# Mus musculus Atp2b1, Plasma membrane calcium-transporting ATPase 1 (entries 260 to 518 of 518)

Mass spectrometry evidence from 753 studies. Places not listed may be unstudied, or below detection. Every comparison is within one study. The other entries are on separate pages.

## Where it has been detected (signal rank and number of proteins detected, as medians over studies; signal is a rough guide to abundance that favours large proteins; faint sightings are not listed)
neocortex — #2300 of 5100 (1 study)
hematopoietic progenitor cells — #2600 of 6600 (1 study)
forepaw — #1900 of 3500 (1 study)
embryonic stem cells — #2300 of 5000 (23 studies, middle half 1800 to 2500)
liver — #2300 of 5300 (56 studies, middle half 1600 to 3000)
back skin — #1900 of 3600 (1 study)
CGR8 cells — #2600 of 6000 (1 study)
morula — #2200 of 4300 (2 studies, 1700 to 2700)
B cells — #2800 of 6800 (2 studies, 2700 to 3000)
Paneth cells — #2400 of 4600 (1 study)
brown adipose tissue — #2400 of 4500 (6 studies, 560 to 2800)
small cell lung cancer cells — #2700 of 5700 (1 study)
forearm bone — #2900 of 6400 (1 study)
bone marrow neutrophils — #2300 of 4000 (3 studies, 2100 to 2400)
BMA3.1A7 cells — #2700 of 5500 (1 study)
femur — #2900 of 6200 (1 study)
Paneth cells (Mus musculus with Salmonella enterica) — #2500 of 4600 (1 study)
Ba/F3 cells — #2700 of 5300 (2 studies, 2300 to 3100)
Hepa 1-6 cells — #2900 of 6100 (2 studies)
naive CD4+ T cells — #2400 of 4200 (2 studies, 2400 to 2500)
spleen B cells — #2900 of 5900 (2 studies, 2300 to 3500)
naive CD8+ T cells — #2600 of 4700 (2 studies, 2500 to 2800)
pelvis — #3000 of 6100 (1 study)
activated B cells — #3400 of 7800 (2 studies, 3400 to 3500)
kidney medullary cells — #2500 of 4200 (1 study)
retinal progenitor cells — #2700 of 4700 (1 study)
Hoxb8-derived neutrophils — #2500 of 3900 (1 study)
neuroblastoma tumor — #3600 of 8200 (2 studies, 3300 to 4000)
primary hepatocytes — #2800 of 4900 (2 studies, 2700 to 2900)
leukemia stem cells — #3200 of 6100 (2 studies, 2500 to 3800)
T cells — #3200 of 6100 (3 studies, 2300 to 3300)
blood myeloid cells — #3200 of 6000 (1 study)
pancreatic cancer organoids — #3100 of 5100 (1 study)
round spermatids — #4200 of 7000 (1 study)
mast cells — #4300 of 6600 (1 study)

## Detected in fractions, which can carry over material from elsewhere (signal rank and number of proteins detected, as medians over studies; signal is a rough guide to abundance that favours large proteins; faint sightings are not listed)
forebrain, integral membranes — #33 of 1900 (1 study)
hippocampus, synaptic membranes — #42 of 2900 (1 study)
MH-S cells, extracellular vesicles — #54 of 4300 (1 study)
dermal microvascular endothelial cells, extracellular vesicles — #50 of 3300 (1 study)
hippocampus, autophagic vesicles — #38 of 1800 (1 study)
bone marrow-derived macrophages, phagosomes — #43 of 2100 (1 study)
brain, synaptoneurosomes — #66 of 4300 (1 study)
brain, synaptosomes — #44 of 1800 (1 study)
cerebral cortex, synaptoneurosomes — #80 of 5500 (2 studies, 79 to 81)
striatum synaptosomes, synaptosomes — #62 of 2500 (1 study)
brain, membranes — #78 of 3900 (3 studies, 73 to 200)
cerebral cortex, synaptic membranes — #42 of 1100 (1 study)
prefrontal cortex, synaptic membranes — #71 of 3100 (1 study)
striatum, synaptic membranes — #68 of 2700 (2 studies, 62 to 75)
cerebral cortex, synaptosomes — #110 of 6400 (2 studies, 38 to 180)
hippocampus, synaptosomes — #100 of 4800 (5 studies, 40 to 130)
hippocampus, P2 membrane fraction — #87 of 2900 (1 study)
COPI vesicles — #41 of 560 (1 study)
striatum, synaptosomes — #160 of 7800 (1 study)
brain, synaptic vesicles — #120 of 3100 (1 study)
brain endothelial cells, extracellular vesicles — #160 of 4900 (1 study)
brain, extracellular vesicles — #92 of 1700 (4 studies, 59 to 110)
T-cell blasts, T-cell immunological synaptosomes — #140 of 3300 (1 study)
TKE2 cells, extracellular vesicles — #87 of 1200 (1 study)
E0771 LM2 cells, plasma membrane — #160 of 3300 (1 study)
synaptosomes — #140 of 2300 (2 studies)
4T1 cells, extracellular vesicles — #99 of 1100 (1 study)
cerebellum, synaptic membranes — #170 of 3000 (1 study)
brain, amyloid plaques — #78 of 610 (1 study)
splenic dendritic cells, plasma membrane — #120 of 1400 (1 study)
lung, integral membranes — #150 of 2200 (1 study)
striatum, crude synaptosomes — #95 of 830 (1 study)
4T1 cells, microvesicles — #75 of 460 (1 study)
T-cell blasts, exosomes — #210 of 3100 (1 study)
retina, membranes — #200 of 2600 (2 studies, 64 to 330)
4T1 cells, small extracellular vesicles — #220 of 3300 (2 studies, 150 to 290)
RAW264.7 cells, phagosomes — #210 of 2800 (1 study)
4T1 cells, big extracellular vesicles — #99 of 620 (1 study)
cerebral cortex, cytosol — #360 of 8200 (1 study)
intestinal organoids, mitochondria — #210 of 2700 (1 study)
HCA1 hepatocellular carcinoma cells, extracellular vesicles — #100 of 560 (1 study)
hippocampus, cytosol — #390 of 7800 (1 study)
heart, membranes — #330 of 4900 (1 study)
urinary bladder, integral membranes — #210 of 1800 (1 study)
brain, mitochondria — #240 of 2400 (3 studies, 150 to 260)
mouse embryonic fibroblasts, extracellular vesicles — #95 of 380 (1 study)
embryonic stem cells, cell surface — #160 of 1000 (1 study)
spleen, integral membranes — #240 of 2200 (1 study)
striatum, extracellular vesicles — #140 of 790 (1 study)
cerebral cortex, synaptic fraction — #220 of 1700 (1 study)
cerebellar neurons, axons — #180 of 1100 (1 study)
brain, myelin — #200 of 1300 (2 studies, 190 to 210)
intestine, integral membranes — #250 of 1900 (1 study)
brain and spinal cord, myelin — #380 of 4400 (1 study)
pancreatic cancer cells, cell surface — #140 of 590 (1 study)
cortical neuron neurites, neurites — #400 of 4500 (1 study)
cortical neuron soma, soma — #490 of 5800 (1 study)
MC3T3-E1 cells, matrix vesicles — #270 of 1600 (1 study)
inferior colliculus, synaptosome-enriched P2 fraction — #460 of 4700 (1 study)
retina outer nuclear layer, outer nuclear layer — #390 of 3200 (1 study)
placenta, extracellular vesicles — #250 of 1200 (1 study)
cortical neurons, axons — #240 of 1100 (1 study)
cytotoxic T cells, extracellular vesicles — #290 of 1500 (1 study)
kidney, integral membranes — #310 of 1700 (1 study)
B16-F1R2 cells, extracellular vesicles — #290 of 1500 (1 study)
B16-F10 cells, extracellular vesicles — #290 of 1500 (1 study)
gastrocnemius muscle, soluble fraction — #510 of 4300 (1 study)
B16-F1 cells, extracellular vesicles — #300 of 1500 (1 study)
bone marrow, membranes — #750 of 8500 (1 study)
C2C12 cells, cytoplasm — #700 of 6900 (1 study)
primary myoblasts, cytoplasm — #520 of 3800 (1 study)
bone marrow-derived macrophages, extracellular vesicles — #250 of 830 (1 study)
M1 myeloid leukemia cells, cell surface — #280 of 990 (1 study)
skeletal muscle, integral membranes — #310 of 1100 (1 study)
frontal cortex, synaptosomes — #560 of 3100 (1 study)
tail tendon, soluble fraction — #500 of 2600 (1 study)
lung, extracellular vesicles — #530 of 2600 (1 study)
bone marrow-derived dendritic cells, phagosomes — #490 of 2300 (1 study)
gonadal white adipocytes, culture medium — #860 of 6900 (1 study)
cultured cancer cell lines, extracellular vesicles — #390 of 1400 (1 study)
hepatic stellate cells, membranes — #690 of 3900 (1 study)
pancreas, soluble fraction — #710 of 4000 (1 study)
J774 macrophages, light membranes — #640 of 3100 (1 study)
neocortex, polysomes — #520 of 2000 (1 study)
lung, insoluble fraction — #520 of 2000 (1 study)
lung, soluble fraction — #520 of 1900 (1 study)
neocortex, 80S ribosomes — #570 of 2200 (1 study)
cortical neurons, membranes — #560 of 2100 (1 study)
GT1-7 cells, mitochondria — #760 of 3400 (1 study)
GT1-7 cells, light organelle pellet — #770 of 3500 (1 study)
small intestinal epithelial cells, membranes — #1100 of 6400 (1 study)
spinal cord, insoluble fraction — #920 of 3800 (1 study)
brain microvessels, microvascular fragments — #1500 of 9100 (1 study)
lung, nuclear extract — #1400 of 7400 (1 study)
brown adipose tissue, mitochondria — #1100 of 4300 (1 study)
mesothelial cells, membranes — #1400 of 6000 (1 study)
heart left ventricle, soluble fraction — #1400 of 5500 (1 study)
liver, cytoplasm — #1500 of 6600 (1 study)

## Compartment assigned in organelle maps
plasma membrane — cortical neurons, primary neurons

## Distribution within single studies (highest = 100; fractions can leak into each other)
brain 100, kidney 22, liver 20
lung 100, kidney 50, spleen 8, thymus 6
cultured microglia 100, BV-2 cells 48, microglia 20
brain 100, kidney 23, liver 22
brain 100, lung 27, large intestine 19, stomach 16, down to liver 4
fractions of neural stem cells: nucleus 100, whole 59, cytosol 29
hippocampus 100, frontal cortex 99, striatum 79, olfactory bulb 64, down to cerebellum 38

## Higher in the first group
high-fat diet vs normal chow diet [aorta arch of adult male Ldlr-/- mice]: 1.6x (n=5)
TLR9 ligand added vs none, in wild-type B cells stimulated with anti-IgM and anti-CD40 [splenic CD23+ B cells from mice, purified and stimulated in vitro]: 1.4x (n=4)
4 weeks vs 1 week of age [brain of C57BL/6J mice]: 2.2x (n=9)
high-fat diet vs normal chow diet [interscapular brown adipose tissue of mice]: 1.3x (n=4)
2i + LIF medium vs serum + LIF medium [46C mouse embryonic stem cells]: 1.5x (n=2)
4 weeks high-fat diet then 4 weeks chow vs 8 weeks regular chow [epididymal visceral white adipose tissue of mice]: 2.3x (n=5)
Elp3 knockout vs control, both with 50 nM rapamycin [mouse EPP2 pancreatic cancer cells with doxycycline-induced Cas9]: 1.9x (n=5)
differentiated enterocyte-like state (Wnt inhibition with IWP-2) vs crypt-like state (Wnt stimulation with CHIR99021) [mini-gut organoids grown from mouse Lgr5+ intestinal stem cells in Matrigel]: 1.9x (n=3)
differentiated (Wnt inhibition, IWP-2) vs crypt-like (Wnt stimulation, CHIR99021) [mini-gut organoids grown in Matrigel from mouse Lgr5+ intestinal stem cells]: 1.9x (n=3)
postnatal day 30 vs postnatal day 1, wild type [whole lenses of postnatal day 30 C57BL/6J mice vs whole lenses of postnatal day 1 C57BL/6J mice]: 1.9x (n=3)
AML1-ETO-driven vs MLL-AF9-driven leukemia [leukemia stem cell-enriched GFP+Kit+ bone marrow cells from mice transplanted with LSK cells transduced with an oncogene]: 1.7x (n=4)
long-acting glucagon analogue vs vehicle, chow diet [liver of mice]: 1.7x (n=4)
IgE and IL-33 vs untreated [cultured primary mouse mast cells]: 1.5x (n=4)
IgE, IL-4 and IL-33 vs untreated [cultured primary mouse mast cells]: 1.5x (n=4)
osmotic stress (sucrose 450 mosm/L, 24 h) vs control medium, both mock transfected [mouse embryonic fibroblast (MEF) cells]: 1.6x (n=5)
osmotic stress (sucrose 450 mosm/L, 24 h) vs control medium, both Bpgm knockdown [mouse embryonic fibroblast (MEF) cells]: 1.6x (n=5)
bafilomycin A1 vs mock [MutuDC dendritic cell line from mouse]: 1.6x (n=3)
E15.5 vs E14 [neocortex lysate of CD-1 mice]: 2x (n=3)
P0 vs E17 [neocortex lysate of CD-1 mice]: 2.1x (n=3)
E17 vs E15.5 [polysome fraction from neocortex of CD-1 mice]: 1.5x (n=3)
24 h 2D culture of primary hepatocytes vs whole liver [primary hepatocytes isolated from liver of adult male C57BL/6NTac mice and 2D-cultured vs liver of adult male C57BL/6NTac mice]: 2.6x (n=8)
round spermatids vs late diplotene spermatocytes [sorted male germ cells from mouse testis]: 4.1x (n=3)
human aromatase overexpression (AROM+) vs wild type [testis of 11-month-old male mice]: 1.7x (n=3)
Mov10l1 conditional knockout vs littermate control [testes of adult mice]: 1.7x (n=5)
NHWD870 (4 mg/kg, 3 weeks) vs untreated [testis of six-week-old male C57 mice]: 1.4x (n=3)

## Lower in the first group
low-quality vs standard-quality feeder layer, medium at 6 h [conditioned medium of lethally irradiated mouse 3T3-J2 fibroblast feeder cells]: 2.7x (n=3)
low-quality vs standard-quality feeder layer, medium at 16 h [conditioned medium of lethally irradiated mouse 3T3-J2 fibroblast feeder cells]: 8.3x (n=3)
trametinib plus nintedanib (3 days) vs untreated [secreted proteins in concentrated culture supernatant of mouse 9091 pancreatic cancer cells]: 2.6x (n=3)
trametinib plus nintedanib (7 days) vs untreated [secreted proteins in concentrated culture supernatant of mouse 9091 pancreatic cancer cells]: 2.1x (n=3)
blastocyst vs full-grown oocyte [blastocysts from C57BL/6J female x PWK/PhJ male mice, cultured in vitro from 8-cell embryos vs full-grown oocytes of C57BL/6J female mice]: 2.1x (n=2)
Igf2 GGCT motif deletion vs wild type [C2C12 mouse myoblast cell lysates]: 2.1x
insulin glargine vs vehicle, in Atm knockout [cerebellum of adult mice]: 1.6x (n=3)
wild-type C. rodentium-attached cells (6 dpi) vs uninfected [EpCAM+ colonic epithelial cells sorted from distal colon of C57BL/6 mice]: 1.5x (n=3)
CRM12 C. rodentium-attached cells (6 dpi) vs uninfected [EpCAM+ colonic epithelial cells sorted from distal colon of C57BL/6 mice]: 1.4x (n=3)
48 h of epiblast-like cell induction vs untreated [mouse embryonic stem cells (E14TG2a) differentiated towards epiblast-like cells]: 1.8x (n=4)
72 h of epiblast-like cell induction vs untreated [mouse embryonic stem cells (E14TG2a) differentiated towards epiblast-like cells]: 1.6x (n=4)
epiblast-like cells (48 h differentiation) vs naive embryonic stem cells, both wild type [epiblast-like cells differentiated for 48 h from mouse J1 embryonic stem cells vs naive mouse J1 embryonic stem cells cultured in 2i/LIF]: 2.1x (n=3)
CMTR1 conditional knockout (Emx1-Cre) vs wild type [hippocampus of 10-week-old male mice]: 1.5x (n=4)
Pam3CSK4 (100 ng/mL, 6 h) vs untreated [immortalized bone-marrow-derived macrophages from mice]: 2.1x (n=3)
extracellular Kdo2-lipid A (1 ng/mL, 24 h) vs untreated [immortalized bone-marrow-derived macrophages from mice]: 1.9x (n=3)
transfected Kdo2-lipid A (1 ng/mL, 24 h) vs untreated [immortalized bone-marrow-derived macrophages from mice]: 1.6x (n=3)
Pam3CSK4 priming then transfected Kdo2-lipid A vs untreated [immortalized bone-marrow-derived macrophages from mice]: 3.5x (n=3)
Pam3CSK4 priming then transfected lipid IVa vs untreated [immortalized bone-marrow-derived macrophages from mice]: 1.7x (n=3)
LPS (24 h) vs untreated [immortalized mouse macrophages (wild type)]: 2.2x (n=3)
LPS (6 h) vs untreated, in MARCKS knockout cells [immortalized mouse macrophages with CRISPR MARCKS knockout]: 2x (n=3)
LPS (24 h) vs untreated, in MARCKS knockout cells [immortalized mouse macrophages with CRISPR MARCKS knockout]: 2.6x (n=3)
DEN-induced tumor vs saline-treated liver [mitochondria isolated from liver of adult C3H/HeJ mice]: 1.6x (n=8)
lean-mouse adipocyte EVs (ultracentrifugation) vs vehicle [SILAC heavy-labelled mouse MIN6 insulinoma cells]: 1.9x (n=4)
valinomycin vs vehicle [mouse NIH-3T3 fibroblasts]: 1.5x (n=3)
valinomycin with oleic acid vs valinomycin alone [mouse NIH-3T3 fibroblasts]: 2.1x (n=3)
R6/2 vs non-carrier, both with astrocyte-targeted ZFP [striatum of mice]: 2.1x (n=3)
corneal abrasion (18 h) vs basal, in Pax6+/- mutant mice [tears of adult male mice]: 3.1x (n=5)
high-fat diet vs control diet [visceral white adipose tissue of adult male C57BL/6 mice]: 2.3x (n=6)
high-fat diet in low responders vs control diet [visceral white adipose tissue of adult male C57BL/6 mice]: 1.8x (n=6)

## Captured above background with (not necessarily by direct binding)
astrocyte TurboID endfoot pull-down vs tdTomato control pull-down, both PBS-injected [streptavidin pull-downs of biotinylated proteins from isolated cortical blood vessels of adult mice with astrocyte-specific AAV expression]: 3.8x (n=3)
astrocyte TurboID endfoot pull-down vs tdTomato control pull-down, both LPS-injected [streptavidin pull-downs of biotinylated proteins from isolated cortical blood vessels of adult mice with astrocyte-specific AAV expression]: 4.7x (n=3)
FZD4-BioID pull-down vs GFP-BioID pull-down [streptavidin pull-downs of V5-FZD4-BioID from mouse bEnd.3 brain endothelial cells vs streptavidin pull-downs of GFP-BioID from mouse bEnd.3 brain endothelial cells]: 10x (n=2)
Aldh1l1-TurboID astrocyte pull-down vs no-TurboID control pull-down [streptavidin pull-downs from cortex of adult mice]: 2.8x (n=5)
anti-14-3-3θ pull-down vs rabbit IgG pull-down in Cre control mice [anti-14-3-3θ pull-downs from cortex of 3-month-old mice vs rabbit IgG control pull-downs from cortex of 3-month-old mice]: 14x (n=12)
BACE1-BirA (24 h biotin) vs sham-transfected control (48 h biotin) [streptavidin pull-downs from mouse HT-22 hippocampal cells]: quantified only in BACE1-BirA 24 h (n=3)
neurofascin-155-TurboID proximity labelling vs no-TurboID control [streptavidin pull-downs from sternocleidomastoid muscle of biotin-injected mice]: quantified only in Nfasc-TurboID (n=2)

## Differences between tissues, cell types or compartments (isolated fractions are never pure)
big EVs vs small EVs [Mus musculus 4T1 cells]: 1.8x higher (n=3)
MoVes vs large EVs [extracellular vesicles from mouse 4T1 breast cancer cells]: 1.8x lower (n=3)
MDVs vs parental mitochondria, PINK1 wild-type [Mus musculus brain]: 10x lower (n=3)
MDVs vs parental mitochondria, PINK1 knockout [Mus musculus brain]: 9.4x lower (n=3)
isolated brain endothelial cells vs full brain tissue [Mus musculus]: 6.2x lower (n=4)
cerebellum vs hippocampus, males [Mus musculus synaptic membranes]: 2.1x lower (n=4)
cerebellum vs frontal cortex [Mus musculus]: 2.7x lower (n=8)
GFP-positive interneurons vs GFP-negative cells, both sham [Mus musculus]: 1.7x higher (n=6)
cTECs vs mTECs [Mus musculus]: 1.5x higher (n=3)
dentate gyrus granule cells vs CA pyramidal cells [Mus musculus]: 1.5x lower (n=2)
cranial vs spinal motor neurons, both untreated at 0 h [Mus musculus]: 1.8x lower (n=2)
BFP-positive vs reporter-negative cells [FACS-sorted cells from mouse embryonic stem cell-derived gastruloids]: 1.6x lower (n=3)
villi vs crypts, both pair-fed [Mus musculus]: 1.9x higher (n=7)
kidney vs brain [Mus musculus]: 4.6x lower (n=2)
kidney vs brain [Mus musculus]: 4.4x lower (n=2)
kidney vs liver, ZT10 [Mus musculus nuclear extract]: 2.2x higher (n=3)
liver vs brain [Mus musculus]: 5.1x lower (n=2)
liver vs brain [Mus musculus]: 4.6x lower (n=2)
lung vs kidney [Mus musculus]: 1.7x higher (n=3)
lung vs liver [Mus musculus membranes]: 100x higher (n=3)
lung vs liver, ZT7 [Mus musculus nuclear extract]: 9.3x higher (n=3)
lung vs liver, ZT10 [Mus musculus nuclear extract]: 5.5x higher (n=3)
nucleus vs whole cell input [mouse neural stem cells]: 1.7x higher (n=4)
nucleus vs cytosol [mouse neural stem cells]: 3.2x higher (n=4)
outer nuclear layer vs photoreceptor segments, in control mice [Mus musculus]: 3x higher (n=6)
epithelial cell-enriched fraction vs whole jejunum tissue [Mus musculus]: 1.7x higher (n=9)
TIS vs parental cell lysate [Mus musculus T-cell blasts]: 25x higher (n=3)
exosomes vs parental cell lysate [Mus musculus T-cell blasts]: 19x higher (n=3)
TIS vs parental cell lysate [Mus musculus T-cell blasts]: 22x higher (n=3)
exosomes vs parental cell lysate [Mus musculus T-cell blasts]: 14x higher (n=3)
tendon vs central muscle [soleus muscle of mice, dissected into parts]: 2.4x higher (n=4)

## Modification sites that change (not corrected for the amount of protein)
S1137 phosphorylation (G5E829): pilocarpine-induced status epilepticus vs mock treatment, both 24 h after, diazepam given to both [hippocampus of adult male C57BL/6N mice]: 1.4x lower (n=4)
S1137 phosphorylation (G5E829): long-acting glucagon analogue vs vehicle, chow diet [liver of mice]: 2.8x lower (n=4)
S1139 phosphorylation (G5E829): antimycin A vs untreated, both insulin-stimulated [mouse 3T3-L1 adipocytes differentiated in culture]: 2.5x higher (n=4)
S1139 phosphorylation (G5E829): antimycin A vs untreated, both unstimulated [mouse 3T3-L1 adipocytes differentiated in culture]: 2.5x higher (n=4)
S1140 phosphorylation (G5E829): HBSS starvation (1 h) vs fed DMEM, in ULK1-re-expressing cells [ULK1/ULK2 double knockout mouse embryonic fibroblasts]: 1.8x lower (n=5)
S1155 phosphorylation (G5E829): 450 mOsm/l medium vs 350 mOsm/l control, both at 37 °C [quiescent primary lung fibroblasts from mice, grown to confluence in culture]: 1.5x higher (n=2)
S1155 and/or T1165 phosphorylation (G5E829): chronic insulin vs untreated, both insulin-stimulated [mouse 3T3-L1 adipocytes differentiated in culture]: 1.5x lower (n=4)
S1155 and/or T1165 phosphorylation (G5E829): EPO vs untreated, wild-type JAK2 [mouse Ba/F3 pro-B cells expressing JAK2]: 1.8x lower (n=4)
S1155 and/or T1165 phosphorylation (G5E829): ruxolitinib and EPO vs EPO alone, wild-type JAK2 [mouse Ba/F3 pro-B cells expressing JAK2]: 2.1x higher (n=4)
S1177 phosphorylation (G5E829): dexamethasone vs untreated, both insulin-stimulated [mouse 3T3-L1 adipocytes differentiated in culture]: 1.9x lower (n=4)
S1177 phosphorylation (G5E829): TNF vs untreated, both insulin-stimulated [mouse 3T3-L1 adipocytes differentiated in culture]: 1.7x higher (n=4)
S1177 phosphorylation (G5E829): dexamethasone vs untreated, both unstimulated [mouse 3T3-L1 adipocytes differentiated in culture]: 3x lower (n=4)
S1177 phosphorylation (G5E829): ruxolitinib and EPO vs EPO alone, wild-type JAK2 [mouse Ba/F3 pro-B cells expressing JAK2]: 1.9x higher (n=4)
S1177 phosphorylation (G5E829): high KCl (56 mM, 5 min) vs low KCl (5.6 mM, 5 min) [cultured hippocampal neurons from mouse embryos (DIV21)]: 2x higher (n=4)
S1178 phosphorylation (G5E829): dexamethasone vs untreated, both insulin-stimulated [mouse 3T3-L1 adipocytes differentiated in culture]: 1.7x lower (n=4)
S1178 phosphorylation (G5E829): dexamethasone vs untreated, both unstimulated [mouse 3T3-L1 adipocytes differentiated in culture]: 2x lower (n=4)
S1178 phosphorylation (G5E829): high KCl (56 mM, 5 min) vs low KCl (5.6 mM, 5 min) [cultured hippocampal neurons from mouse embryos (DIV21)]: 1.5x higher (n=4)
S1178 phosphorylation (G5E829): BVD-523 vs no inhibitor, wild-type Erk1, day 3 [mouse NIH3T3 cell clones stably expressing human Erk1]: 3.1x lower (n=3)
S1178+S1182 phosphorylation (G5E829): TrkC D240A;D242A knock-in vs wild type [hippocampus of 4-week-old mice]: 1.4x higher (n=4)
S1182 phosphorylation (G5E829): dexamethasone vs untreated, both insulin-stimulated [mouse 3T3-L1 adipocytes differentiated in culture]: 1.8x lower (n=4)
S1182 phosphorylation (G5E829): dexamethasone vs untreated, both unstimulated [mouse 3T3-L1 adipocytes differentiated in culture]: 1.9x lower (n=4)
S1182 phosphorylation (G5E829): high KCl (56 mM, 5 min) vs low KCl (5.6 mM, 5 min) [cultured hippocampal neurons from mouse embryos (DIV21)]: 1.8x lower (n=4)
S17 phosphorylation (G5E829): pilocarpine-induced status epilepticus vs mock treatment, both 4 h after, diazepam given to both [hippocampus of adult male C57BL/6N mice]: 1.3x higher (n=4)
T1076 phosphorylation (G5E829): pilocarpine-induced status epilepticus vs mock treatment, both 24 h after, diazepam given to both [hippocampus of adult male C57BL/6N mice]: 1.4x higher (n=4)
Y11 phosphotyrosine (G5E829): Fgfr2 lacking exon 18 vs full-length Fgfr2 [mouse NMuMG mammary epithelial cells stably expressing the indicated construct]: 2.9x higher (n=3)
Y57 phosphotyrosine (G5E829): Fgfr2 lacking exon 18 vs full-length Fgfr2 [mouse NMuMG mammary epithelial cells stably expressing the indicated construct]: 1.6x lower (n=3)